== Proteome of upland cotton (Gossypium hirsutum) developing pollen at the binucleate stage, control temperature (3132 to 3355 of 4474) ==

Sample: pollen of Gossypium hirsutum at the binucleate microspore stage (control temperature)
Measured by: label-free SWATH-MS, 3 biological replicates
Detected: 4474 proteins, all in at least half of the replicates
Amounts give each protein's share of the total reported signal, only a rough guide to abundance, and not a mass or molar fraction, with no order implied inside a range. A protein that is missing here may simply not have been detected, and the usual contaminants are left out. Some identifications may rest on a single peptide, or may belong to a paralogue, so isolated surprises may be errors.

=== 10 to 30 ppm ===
A0A1U8HNK4
A0A1U8HTD0
A0A1U8HTG2
A0A1U8HU50
A0A1U8I1Q9
A0A1U8I727
A0A1U8IX63
A0A1U8JFF5
A0A1U8JFG0
A0A1U8JFL1
A0A1U8JFN8
A0A1U8JJ06
A0A1U8JPQ9
A0A1U8KLK7
A0A1U8KSA8
A0A1U8KYM4
A0A1U8L0L3
A0A1U8L8P2
A0A1U8LDG1
A0A1U8LGS3
A0A1U8LSQ1
A0A1U8M2R7
A0A1U8M2Z4
A0A1U8MA20
A0A1U8MG57
A0A1U8MUY4
A0A1U8N3A2
A0A1U8NCB0
A0A1U8NQ07
A0A1U8PLK4
A0A2S1TJH9 TGACG motif-binding factor 9.1
A8W7W1 Peroxidase
atpF ATP synthase subunit b, chloroplastic
cox1 Cytochrome c oxidase subunit 1
D2D2Z5 fructokinase
GalT1 Hexosyltransferase
LOC107886038 Mitochondrial import inner membrane translocase subunit
LOC107886328 Probable methyltransferase At1g27930
LOC107886527 Eukaryotic translation initiation factor 4B2
LOC107886857 Thioredoxin H2
LOC107887405 Proteasome assembly chaperone 1
LOC107888354 Pyrrolidone-carboxylate peptidase
LOC107888387 Transmembrane 9 superfamily member
LOC107888621 Binding partner of ACD11 1-like isoform X2
LOC107888802 DNA damage-repair/toleration protein DRT102
LOC107889333 G-rich sequence factor 1 isoform X2
LOC107889768 Uncharacterized protein isoform X1
LOC107890777 Acyl-CoA-binding domain-containing protein 1
LOC107891594 Uncharacterized protein
LOC107891758 Splicing factor SF3a60 homolog
LOC107892035 40S ribosomal protein S7
LOC107892125 Nuclear pore complex protein GP210
LOC107892936 beta-ketoacyl-[acyl-carrier-protein] synthase I
LOC107893212 Ankyrin-1
LOC107893318 AP complex subunit sigma
LOC107893651 CCR4-NOT transcription complex subunit 3 isoform X5
LOC107894239 Thiamine biosynthetic bifunctional enzyme TH1, chloroplastic
LOC107896575 Uncharacterized protein LOC107896575 isoform X1
LOC107897388 Protein FLX-like 3
LOC107897416 Oligouridylate-binding protein 1B isoform X1
LOC107897491 DNA-directed RNA polymerase subunit beta
LOC107897900 PI-PLC X domain-containing protein At5g67130 isoform X1
LOC107897922 NADH dehydrogenase [ubiquinone] 1 beta subcomplex subunit 10-B-like
LOC107899466 Translin
LOC107899476 S-adenosylmethionine synthase
LOC107899500 Glycosyltransferase
LOC107899531 Carbamoyl phosphate synthase small chain, chloroplastic
LOC107899733 Uncharacterized protein
LOC107900583 Endoplasmic reticulum transmembrane protein
LOC107900808 RGG repeats nuclear RNA binding protein A
LOC107901141 60S ribosomal protein L31-like
LOC107901515 Mitochondrial import inner membrane translocase subunit TIM17-2
LOC107901978 DNA repair RAD52-like protein 2, chloroplastic
LOC107902893 phosphoglycerate mutase (2,3-diphosphoglycerate-independent)
LOC107902972 Eukaryotic translation initiation factor 2A
LOC107903898 Protein RETICULATA-RELATED 3, chloroplastic
LOC107904538 Transmembrane protein 120 homolog isoform X2
LOC107905236 Transcription factor VIP1
LOC107905710 UPF0047 protein YjbQ
LOC107906016 glucose-6-phosphate 1-epimerase
LOC107906781 Coatomer subunit beta
LOC107906784 Golgin subfamily A member 4 isoform X2
LOC107906860 Protein MEMO1
LOC107908853 NAD-dependent deacetylase sir2A
LOC107908893 Polyadenylate-binding protein
LOC107908923 Dynamin-related protein 3A
LOC107908962 Ubiquinol oxidase
LOC107909714 Eukaryotic translation initiation factor 4B2
LOC107910474 Protein PIGMENT DEFECTIVE 338, chloroplastic isoform X1
LOC107910611 CREG-like beta-barrel domain-containing protein
LOC107912018 60S ribosomal protein L9
LOC107912053 Peroxidase
LOC107912111 Nuclear transport factor 2 isoform X1
LOC107912287 Protein COP1 SUPPRESSOR 2
LOC107913086 Gamma carbonic anhydrase 1, mitochondrial
LOC107913096 Vicilin-like seed storage protein At2g18540
LOC107913328 UTP--glucose-1-phosphate uridylyltransferase
LOC107913356 Cytochrome c oxidase subunit 6a, mitochondrial
LOC107913961 Large ribosomal subunit protein uL18c
LOC107914409 Iron-sulfur assembly protein IscA, chloroplastic
LOC107915778 Ribosomal protein S1, mitochondrial
LOC107915840 Uncharacterized protein isoform X1
LOC107918069 MFP1 attachment factor 1
LOC107918213 MLP-like protein 43
LOC107918370 Protein disulfide-isomerase 5-3
LOC107919834 Polyadenylate-binding protein RBP45C-like
LOC107919848 KH domain-containing protein HEN4 isoform X1
LOC107919902 Uclacyanin-3
LOC107920751 GDSL esterase/lipase CPRD49
LOC107920771 Subtilisin-like protease SBT3.17
LOC107922459 Glyceraldehyde-3-phosphate dehydrogenase
LOC107922820 Protein GET1 isoform X3
LOC107922844 Probable methyltransferase PMT27 isoform X1
LOC107923172 CDGSH iron-sulfur domain-containing protein NEET
LOC107923711 LIM domain-containing protein PLIM2b
LOC107924068 Luminal-binding protein 5
LOC107924113 Nuclear transport factor 2
LOC107924195 Protease Do-like 9
LOC107924256 Bromodomain-containing protein 4
LOC107924516 Outer envelope pore protein 37, chloroplastic
LOC107924518 Small glutamine-rich tetratricopeptide repeat-containing protein
LOC107924521 Glutaminyl-peptide cyclotransferase isoform X1
LOC107924701 Large ribosomal subunit protein uL11c
LOC107924803 GrpE protein homolog
LOC107925450 Malate dehydrogenase
LOC107926317 Lysine--tRNA ligase
LOC107927325 Acetolactate synthase small subunit 2, chloroplastic
LOC107927818 Protein XAP5 CIRCADIAN TIMEKEEPER isoform X2
LOC107927941 5'-methylthioadenosine/S-adenosylhomocysteine nucleosidase
LOC107929076 Small ribosomal subunit protein eS1
LOC107929129 U4/U6 small nuclear ribonucleoprotein PRP4-like protein
LOC107929365 Uncharacterized protein isoform X2
LOC107929448 Conserved oligomeric Golgi complex subunit 6
LOC107929491 Signal peptidase complex subunit 2
LOC107929849 WD repeat-containing protein VIP3
LOC107930299 Tropinone reductase-like 3
LOC107930408 Cell wall integrity protein scw1
LOC107931157 Probable calcium-binding protein CML21
LOC107931375 Nucleoside diphosphate kinase
LOC107931603 Pentatricopeptide repeat-containing protein At1g10270
LOC107931605 Acetyl-coenzyme A synthetase
LOC107932162 Pre-mRNA-processing factor 19
LOC107932743 Sulfotransferase
LOC107933242 Protein pleiotropic regulatory locus 1
LOC107933485 Luc7-like protein 3 isoform X1
LOC107933578 AT-hook motif nuclear-localized protein
LOC107934195 TBC1 domain family member 8B
LOC107934541 Tropinone reductase homolog At5g06060
LOC107934646 protein-serine/threonine phosphatase
LOC107935105 Uncharacterized protein isoform X2
LOC107936155 LOW QUALITY PROTEIN: UDP-N-acetylmuramoylalanine--D-glutamate ligase
LOC107936631 fructokinase
LOC107937272 Chloroplastic import inner membrane translocase subunit HP30-2
LOC107937766 Protein BOLA4, chloroplastic/mitochondrial
LOC107937805 Protein STRICTOSIDINE SYNTHASE-LIKE 5
LOC107937997 Succinate dehydrogenase assembly factor 2, mitochondrial
LOC107938344 TIP41-like protein
LOC107938380 Serine/threonine-protein phosphatase
LOC107940079 Outer envelope pore protein 24A, chloroplastic
LOC107942073 E3 ubiquitin-protein ligase CSU1
LOC107943115 Glutamyl-tRNA(Gln) amidotransferase subunit B, chloroplastic/mitochondrial
LOC107943926 O-fucosyltransferase family protein
LOC107945171 ATP-dependent Clp protease proteolytic subunit
LOC107945198 Ras-related protein RABA2a
LOC107945246 Beta-catenin-like protein 1
LOC107945586 Protein TRIGALACTOSYLDIACYLGLYCEROL 4, chloroplastic
LOC107946085 U6 snRNA-associated Sm-like protein LSm4
LOC107946200 Protein MICRORCHIDIA 7
LOC107946697 Light-harvesting complex-like protein 3 isotype 2, chloroplastic
LOC107946921 pyruvate decarboxylase
LOC107947110 Protein SEH1
LOC107947556 Stress-related protein
LOC107948232 poly(A)-specific ribonuclease
LOC107948512 40S ribosomal protein S5
LOC107948709 Uncharacterized protein
LOC107949077 Eukaryotic translation initiation factor 4B3
LOC107949212 Prolyl endopeptidase
LOC107949529 Adenine nucleotide transporter BT1, chloroplastic/mitochondrial
LOC107950337 Rhomboid-like protein 20 isoform X1
LOC107950372 4-alpha-glucanotransferase
LOC107950404 Cinnamoyl-CoA reductase 1
LOC107950557 Protein ECERIFERUM 7
LOC107950756 Ras-related protein RABH1b
LOC107951356 Late embryogenesis abundant protein LEA-2 subgroup domain-containing protein
LOC107952035 Aldehyde dehydrogenase
LOC107952215 Histone H2A
LOC107952885 Succinate--CoA ligase [ADP-forming] subunit beta, mitochondrial
LOC107953005 60S acidic ribosomal protein P1
LOC107953346 Uncharacterized protein isoform X2
LOC107953541 LOW QUALITY PROTEIN: FKBP12-interacting protein of 37 kDa
LOC107953773 ATP synthase subunit b', chloroplastic
LOC107954559 Probable plastid-lipid-associated protein 11, chloroplastic
LOC107954766 Aspartic proteinase NANA, chloroplast
LOC107954781 Exosome complex exonuclease RRP44 homolog A
LOC107957236 peptidylprolyl isomerase
LOC107957263 Methyltransferase
LOC107957498 Patellin-3
LOC107957639 Rieske domain-containing protein
LOC107957864 Large ribosomal subunit protein mL53
LOC107958051 Ran-binding protein 1 homolog b
LOC107958110 protein-serine/threonine phosphatase
LOC107958222 Ferredoxin--NADP reductase, chloroplastic
LOC107958279 glucan endo-1,3-beta-D-glucosidase
LOC107958575 aldehyde dehydrogenase (NAD(+))
LOC107958686 Uncharacterized protein At2g34160
LOC107958823 Suppressor of mec-8 and unc-52 protein homolog 2
LOC107959332 Zinc finger CCCH domain-containing protein 14
LOC107959914 arsenate reductase (glutathione/glutaredoxin)
LOC107960169 Fumarylacetoacetase
LOC107960281 Translation initiation factor eIF2B subunit alpha
LOC107960482 Glycine, alanine and asparagine-rich protein-like
LOC107961166 Flavonol 7-O-rhamnosyltransferase
LOC107961265 Ribonuclease P protein subunit p25-like protein isoform X1
LOC107961526 Transcriptional corepressor LEUNIG_HOMOLOG isoform X1
LOC107961862 Coiled-coil domain-containing protein SCD2 isoform X1
LOC107962152 Uncharacterized protein LOC107962152
LOC107962618 Methyltransferase FkbM domain-containing protein
LOC107962732 SNW/SKI-interacting protein A
LOC107963855 Glycosyltransferase
LOC107963908 ABC transporter F family member 1
LOC121203067 LOW QUALITY PROTEIN: bifunctional protein FolD 4, chloroplastic-like
LOC121203139 Uncharacterized protein isoform X1
rps19 Small ribosomal subunit protein uS19c
SAMS1 S-adenosylmethionine synthase